**TIMM23B Mitochondrial import inner membrane translocase subunit TIM23, Gallus gallus**

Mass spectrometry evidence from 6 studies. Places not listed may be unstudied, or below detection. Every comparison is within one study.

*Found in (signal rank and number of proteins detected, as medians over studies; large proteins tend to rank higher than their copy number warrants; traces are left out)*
  chondrogenic micromass culture — #1300 of 5900 (1 study)
  midbrain — #2300 of 5800 (1 study)
  DT40 cells — #2200 of 4100 (1 study)
  bursa of Fabricius (Gallus gallus with Reticuloendotheliosis virus) — #3700 of 5600 (1 study)
  brain — #3900 of 6300 (1 study)

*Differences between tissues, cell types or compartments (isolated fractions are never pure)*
  migrasomes (trypsin) vs cell body, in Gallus gallus embryo cells: 1.7-fold higher (n=2)